**API5 Apoptosis inhibitor 5 in Homo sapiens (entries 1 to 266 of 1065)**

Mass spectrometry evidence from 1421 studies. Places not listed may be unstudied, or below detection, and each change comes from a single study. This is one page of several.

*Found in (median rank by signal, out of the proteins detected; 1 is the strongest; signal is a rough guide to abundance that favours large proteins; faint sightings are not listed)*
fibroblasts (Homo sapiens with Human betaherpesvirus 5)  #190 of 6900 (1 study)
MUTZ-3 cells  #160 of 4200 (1 study)
Flp-In T-REx 293 cells  #250 of 8300 (1 study)
LS180 cells  #310 of 11000 (1 study)
cultured breast cell line  #260 of 6900 (1 study)
carotid atherosclerotic plaque  #210 of 4400 (1 study)
NT2-D1 cells  #230 of 4800 (1 study)
WaGa cells (Homo sapiens with Merkel cell polyomavirus)  #220 of 4200 (1 study)
COR-L24 cells  #320 of 8500 (1 study)
143B cells  #240 of 4500 (1 study)
PeTa cells  #230 of 3700 (1 study)
HEK293T cells (Homo sapiens with Severe acute respiratory syndrome coronavirus 2)  #280 of 5200 (1 study)
KYSE-270 cells  #360 of 8300 (1 study)
iPSC-derived neuronal cells  #360 of 7600 (1 study)
HEK293A cells  #270 of 4400 (1 study)
glioma stem cells  #350 of 7000 (3 studies, 340 to 760)
cervical squamous cell carcinoma cells  #340 of 6300 (1 study)
NT2 cells  #340 of 6100 (2 studies, 240 to 430)
HEK293 Flp-In cells  #400 of 8400 (1 study)
NIH:OVCAR-3 cells  #310 of 4900 (1 study)
telencephalic organoids  #340 of 5900 (1 study)
PSN1 cells  #430 of 8900 (1 study)
cortical plate  #230 of 2600 (1 study)
MKL-1 cells (Homo sapiens with Merkel cell polyomavirus)  #280 of 3900 (1 study)
neurons  #350 of 5800 (1 study)
SNU-C5 cells (Homo sapiens with Escherichia coli)  #450 of 9100 (1 study)
germinal vesicle oocytes  #370 of 6000 (1 study)
prostate cancer organoids  #400 of 7100 (1 study)
neural stem cells  #440 of 8400 (2 studies, 230 to 650)
SU.86.86 cells  #430 of 7900 (1 study)
iPSC-derived neural cells  #440 of 8300 (1 study)
LNCaP AI cells  #400 of 6700 (1 study)
SW1463 cells  #460 of 8600 (1 study)
MDA-MB-468 cells  #380 of 5600 (5 studies, 190 to 680)
embryoid bodies  #440 of 7200 (1 study)
293T cells (Homo sapiens with Severe acute respiratory syndrome coronavirus 2)  #450 of 7600 (1 study)
SNU-C5 cells  #460 of 8000 (1 study)
IGROV1 cells  #380 of 5200 (1 study)
A673 cells  #410 of 5900 (2 studies, 380 to 430)
LGG275 astrocytoma cells  #380 of 5300 (1 study)
medulloblastoma  #460 of 7700 (2 studies, 420 to 500)
double-positive cells  #400 of 5800 (1 study)
Flp-In 293 cells  #470 of 7700 (1 study)
embryonic stem cells  #460 of 7100 (6 studies, 320 to 530)
EA.hy926 cells  #490 of 7900 (2 studies, 400 to 570)
1321N1 cells  #570 of 11000 (1 study)
pancreatic cancer cells  #440 of 6300 (3 studies, 310 to 2000)
naive T cells  #410 of 5400 (1 study)
patient-derived tumoroids  #460 of 6600 (1 study)
lymphoma cell lines  #540 of 9100 (1 study)
UM-UC-3 cells  #360 of 4100 (2 studies, 270 to 450)
HUVEC-CS cells  #440 of 5900 (1 study)
CD4+CCR6+ T cells  #400 of 5000 (1 study)
BxPC-3 cells  #330 of 3300 (3 studies, 320 to 800)
NB1 cells  #520 of 8300 (2 studies, 340 to 710)
medulloblastoma tumor  #520 of 8300 (1 study)
iPSC-derived neural stem cells (Homo sapiens with Dengue virus)  #220 of 1500 (1 study)
iPSC-derived dopaminergic neurons  #540 of 8800 (1 study)
pluripotent stem cells  #440 of 5600 (1 study)
colon cancer cells  #450 of 6100 (1 study)
MDA-MB-231-LM2 cells  #440 of 5600 (1 study)
OVSAHO cells  #410 of 5000 (1 study)
ES-2 cells  #410 of 4800 (1 study)
stem cell-derived cerebral organoids  #440 of 5600 (1 study)
iPSC-derived midbrain progenitor cells  #490 of 6700 (1 study)
T2 cells  #410 of 4700 (1 study)
22Rv1 cells  #430 of 5000 (8 studies, middle half 380 to 480)
LPS141 cells  #490 of 6600 (1 study)
MEL202 R625G-DEG cells  #540 of 7900 (1 study)
MOLT-4 cells  #450 of 5600 (2 studies, 330 to 580)
SEM cells  #550 of 8100 (1 study)
JeKo-1 cells  #450 of 5500 (1 study)
KBM-7 cells  #530 of 7500 (1 study)
BLM cells  #540 of 7700 (1 study)
tumor  #490 of 6200 (1 study)
SK-BR-3 cells  #460 of 5600 (3 studies, 270 to 820)
ventricular zone  #310 of 2600 (1 study)
MEG-01 cells  #530 of 7300 (2 studies, 500 to 560)
testis  #470 of 5700 (1 study)
HD-MB03 cells  #410 of 4300 (2 studies, 380 to 450)
LP-1 cells  #560 of 8100 (1 study)
colorectal cancer organoids  #430 of 4600 (4 studies, 280 to 560)
neural progenitor cells  #400 of 4000 (6 studies, 320 to 570)
iPSC-derived neural stem cells  #250 of 1500 (1 study)
SK-N-BE(2) cells  #520 of 6600 (2 studies, 440 to 590)
memory T cells  #480 of 5500 (1 study)
mobilized peripheral blood CD34+ cells  #590 of 8300 (1 study)
293T cells  #480 of 5400 (2 studies, 470 to 480)
SKOV3-IP1 cells  #520 of 6300 (1 study)
RKO cells  #470 of 5200 (9 studies, middle half 400 to 520)
brain organoids (Homo sapiens with Oropouche virus)  #470 of 5200 (1 study)
QBI-293 cells  #550 of 7000 (1 study)
NCI-H23 cells  #480 of 5400 (2 studies, 430 to 530)
trophectoderm-like cells  #610 of 8600 (1 study)
H9 embryonic stem cells  #440 of 4600 (1 study)
peripheral blood leukemia cells  #490 of 5600 (3 studies, 480 to 540)
HMC3 cells  #590 of 8100 (2 studies, 520 to 660)
HAP1 cells  #560 of 7100 (11 studies, middle half 520 to 680)
TIG-3 cells  #550 of 6700 (1 study)
chronic lymphocytic leukemia cells  #420 of 3800 (3 studies, 330 to 570)
GP2d cells  #540 of 6200 (1 study)
A2780 cells  #540 of 6100 (4 studies, 300 to 1300)
induced pluripotent stem cells  #580 of 7000 (20 studies, middle half 420 to 790)
cholangiocytes  #600 of 7500 (1 study)
astrocytes (Homo sapiens with Human immunodeficiency virus 1 with Severe acute respiratory syndrome coronavirus 2)  #520 of 5600 (1 study)
dermal microvascular endothelial cells  #570 of 6700 (2 studies, 550 to 590)
OPM-2 cells  #630 of 8100 (1 study)
NBL-S cells  #440 of 3900 (1 study)
HBLAK cells  #340 of 2400 (1 study)
Merkel cell carcinoma xenograft tumor (Homo sapiens with Mus musculus)  #730 of 11000 (1 study)
leukemic stem/progenitor cells  #620 of 7800 (1 study)
skin tumor  #570 of 6500 (1 study)
CD34+ bone marrow cells  #450 of 4100 (1 study)
conventional CD4+ T cells  #390 of 3000 (1 study)
HEK293T cells  #500 of 4900 (49 studies, middle half 420 to 680)
LUHMES cells  #490 of 4700 (2 studies, 450 to 540)
HFFF-TERT fibroblasts (Homo sapiens with human cytomegalovirus)  #550 of 5800 (1 study)
HLE-B3 cells  #490 of 4600 (1 study)
iPSC-derived neural stem cells (Homo sapiens with Zika virus)  #280 of 1500 (1 study)
mammary epithelial and breast cancer cell lines  #470 of 4300 (1 study)
A549 cells (Homo sapiens with Human adenovirus C serotype 5)  #540 of 5600 (1 study)
iPSC-derived cardiomyocyte differentiation culture  #480 of 4400 (1 study)
EOL-1 cells  #560 of 5900 (1 study)
RS4;11 cells  #560 of 5800 (1 study)
SW620 cells  #520 of 5000 (6 studies, 340 to 610)
HEK293 cells  #540 of 5300 (54 studies, middle half 450 to 660)
SKM-1 cells  #570 of 6000 (1 study)
SCaBER cells  #540 of 5400 (1 study)
osteosarcoma cells  #620 of 7100 (1 study)
regulatory T cells  #420 of 3100 (1 study)
gastric cancer cell lines  #650 of 7500 (1 study)
EGI-1 cells  #570 of 5800 (1 study)
T-REx-293 cells  #630 of 7100 (2 studies, 610 to 660)
Calu-3 cells (Homo sapiens with Severe acute respiratory syndrome coronavirus 2)  #650 of 7400 (4 studies, 600 to 740)
NLF cells  #450 of 3600 (1 study)
SK-MEL-28 cells  #630 of 7000 (2 studies, 440 to 820)
DKFZ-BT40 cells  #570 of 5600 (1 study)
K029A cells  #620 of 6600 (1 study)
BT-474 cells  #580 of 5800 (4 studies, 250 to 870)
OCI cells  #410 of 2900 (1 study)
AGS cells  #550 of 5300 (3 studies, 410 to 1100)
kidney organoids  #480 of 3800 (2 studies, 300 to 650)
D283 Med cells  #750 of 9600 (1 study)
ocular surface  #310 of 1600 (1 study)
A549 cells (Homo sapiens with Influenza A virus)  #650 of 7100 (4 studies, 560 to 720)
1BR3-hTERT cells  #660 of 7400 (1 study)
peripheral blood AML blasts  #580 of 5500 (1 study)
DKFZ-BT66 cells  #590 of 5700 (1 study)
cerebral organoids  #570 of 5400 (9 studies, middle half 470 to 830)
CD4+ T cells  #560 of 5200 (4 studies, 500 to 660)
Calu-3 cells  #670 of 7400 (2 studies, 660 to 680)
SW480 cells  #630 of 6500 (9 studies, middle half 440 to 720)
CD34+ hematopoietic stem/progenitor cells  #660 of 7000 (1 study)
Ishikawa cells  #570 of 5400 (2 studies, 380 to 760)
low-grade serous ovarian carcinoma cell lines  #580 of 5500 (1 study)
LNCaP-abl cells  #340 of 1900 (1 study)
Huh7 cells (Homo sapiens with SARS coronavirus)  #640 of 6500 (1 study)
LS174T cells  #550 of 4700 (2 studies, 370 to 720)
A431 cells  #620 of 6200 (4 studies, 520 to 960)
SK-MEL-147 cells  #710 of 8000 (1 study)
CD8+ CAR-T cells  #640 of 6400 (1 study)
KURAMOCHI cells  #580 of 5100 (1 study)
iPSC-derived cardiac cells  #670 of 6800 (1 study)
A549 cells (Homo sapiens with Influenza B virus)  #600 of 5300 (1 study)
iPS cells  #510 of 3800 (4 studies, 370 to 650)
HCC827 cells  #560 of 4500 (2 studies, 500 to 620)
HCT116 cells  #600 of 5100 (34 studies, middle half 500 to 820)
TT cells  #750 of 8100 (1 study)
OECM-1 cells  #680 of 6700 (1 study)
A549 cells (Homo sapiens with Simian adenovirus Y25 with Severe acute respiratory syndrome coronavirus 2)  #670 of 6400 (1 study)
MV4-11 cells  #690 of 6700 (5 studies, 500 to 820)
AML cells  #650 of 5800 (4 studies, 390 to 1000)
H4 neuroglioma cells  #500 of 3500 (1 study)
CaOV3 cells  #600 of 5000 (1 study)
OCI-AML5 cells  #650 of 5900 (1 study)
A549-hACE2 cells  #700 of 6700 (1 study)
CD3+ T cells  #480 of 3100 (1 study)
VCaP cells  #680 of 6300 (2 studies, 600 to 750)
JHOC-5 cells  #710 of 6900 (2 studies, 580 to 840)
NCI-H660 cells  #840 of 9500 (1 study)
HGEK-16 gingival keratinocytes  #480 of 3100 (1 study)
Jurkat cells  #660 of 5900 (18 studies, middle half 480 to 860)
astrocytes (Homo sapiens with Severe acute respiratory syndrome coronavirus 2)  #640 of 5600 (1 study)
DAOY cells  #670 of 5900 (2 studies, 380 to 950)
ME-1 cells  #660 of 5800 (1 study)
PNT1A cells  #630 of 5300 (1 study)
fibroblasts (Homo sapiens with human cytomegalovirus)  #700 of 6600 (1 study)
naive B cells  #500 of 3300 (2 studies, 340 to 660)
PLB-985 cells  #670 of 5900 (1 study)
brain endothelial cells  #810 of 8500 (1 study)
Expi293F cells  #510 of 3400 (1 study)
KG-1a cells  #680 of 6000 (1 study)
H441 cells  #770 of 7600 (3 studies, 720 to 860)
A549-hACE2 cells (Homo sapiens with Severe acute respiratory syndrome coronavirus 2)  #720 of 6700 (1 study)
U1 cells (Homo sapiens with Human immunodeficiency virus 1)  #710 of 6400 (1 study)
peripheral blood mononuclear cells  #680 of 5900 (5 studies, 330 to 1200)
HT-29 cells  #750 of 7100 (6 studies, 480 to 1900)
K562 cells  #680 of 5900 (22 studies, middle half 550 to 810)
cytotrophoblast progenitor cells  #480 of 2900 (1 study)
Ewing sarcoma xenograft tumors (Homo sapiens with Mus musculus)  #670 of 5600 (1 study)
KG-1 cells  #700 of 6000 (1 study)
SNU-387 cells  #710 of 6300 (2 studies, 460 to 970)
NCI-H1568 cells  #760 of 7200 (1 study)
OV81.2 cells  #760 of 7200 (1 study)
MIA PaCa-2 cells  #640 of 5000 (12 studies, middle half 580 to 740)
Mono-Mac-6 cells  #700 of 6000 (1 study)
SD-1 cells  #690 of 5700 (1 study)
induced regulatory T cells  #540 of 3500 (1 study)
Huh7 cells (Homo sapiens with Severe acute respiratory syndrome coronavirus 2)  #700 of 5900 (2 studies, 630 to 770)
cultured cancer cells  #830 of 8300 (1 study)
ovarian clear cell carcinoma cells  #710 of 6100 (1 study)
pancreatic cancer cell lines  #540 of 3500 (1 study)
SeAx cells  #540 of 3500 (1 study)
MelJuSo cells  #650 of 5000 (2 studies, 600 to 700)
HaCaT cells (Homo sapiens with Human alphaherpesvirus 1)  #700 of 5800 (1 study)
SH-SY5Y cells  #770 of 7100 (16 studies, middle half 620 to 980)
WM239A cells  #790 of 7200 (1 study)
induced neurons  #710 of 5900 (5 studies, 490 to 850)
SW1990 cells  #780 of 7000 (1 study)
KM12C cells  #770 of 6800 (1 study)
MFM223 and MDA-MB-231 cells  #780 of 6900 (1 study)
HGEK-16 gingival keratinocytes (Homo sapiens with Aggregatibacter aphrophilus)  #540 of 3300 (1 study)
HGEK-16 gingival keratinocytes (Homo sapiens with Aggregatibacter actinomycetemcomitans)  #540 of 3300 (1 study)
iPSC-derived retinal pigment epithelium  #820 of 7600 (1 study)
N/TERT-1 keratinocytes  #780 of 6900 (1 study)
OCI-Ly1 cells  #840 of 7900 (1 study)
pancreatic neuroendocrine neoplasm  #780 of 7000 (1 study)
cortical organoids  #650 of 4800 (5 studies, 390 to 1200)
hESC-derived organoids  #800 of 7200 (1 study)
A375 cells  #710 of 5600 (16 studies, middle half 650 to 880)
T24 cells  #620 of 4400 (4 studies, 590 to 1700)
MAST109 cells  #880 of 8700 (1 study)
MM6 cells  #730 of 5900 (1 study)
NB4 cells  #660 of 4900 (2 studies, 640 to 680)
cancer cell lines  #790 of 6900 (2 studies, 640 to 940)
DLD-1 cells  #590 of 3800 (9 studies, middle half 540 to 680)
SK-OV-3 cells  #630 of 4400 (4 studies, 470 to 810)
HK-2 cells (Homo sapiens with Severe acute respiratory syndrome coronavirus 2)  #630 of 4300 (1 study)
SK-N-BE(2) cells (Homo sapiens with Human alphaherpesvirus 3)  #720 of 5600 (1 study)
H1792 cells  #520 of 2900 (1 study)
bladder cancer cell lines  #670 of 4900 (1 study)
CD4+ CAR-T cells  #690 of 5100 (1 study)
AC16 cells  #770 of 6500 (2 studies, 630 to 920)
lung endothelial cells  #890 of 8500 (1 study)
NCI-H292 cells  #440 of 2000 (1 study)
HCT-15 cells  #750 of 5900 (2 studies, 290 to 1200)
PC-3 cells  #750 of 5800 (10 studies, middle half 640 to 880)
imBMEP-A cells  #580 of 3500 (1 study)
neural stem cell spheroids  #510 of 2600 (1 study)
HUVEC  #780 of 6300 (6 studies, 550 to 1200)
HGEK-16 gingival keratinocytes (Homo sapiens with Aggregatibacter aphrophilus with Aggregatibacter actinomycetemcomitans)  #570 of 3300 (1 study)
OCI-AML2 cells  #770 of 6100 (1 study)
RD cells  #870 of 7700 (2 studies, 820 to 910)
pericytes  #800 of 6500 (1 study)
kidney endothelial cells  #910 of 8500 (1 study)
Ramos cells  #660 of 4500 (5 studies, 490 to 1200)
pluripotent stem cell-derived neurons  #630 of 4100 (1 study)
ERα-CALUX cells  #680 of 4700 (1 study)
A431/CCKBR cells  #590 of 3500 (1 study)
SUM159PT cells  #740 of 5600 (6 studies, 510 to 930)
peripheral blood leukocytes  #630 of 4100 (1 study)
MM.1S cells  #750 of 5600 (8 studies, middle half 710 to 760)
Huh7 cells  #820 of 6900 (13 studies, middle half 660 to 870)
KM12SM cells  #810 of 6700 (1 study)
A375R cells  #750 of 5600 (1 study)
Panc 10.05 cells  #740 of 5500 (1 study)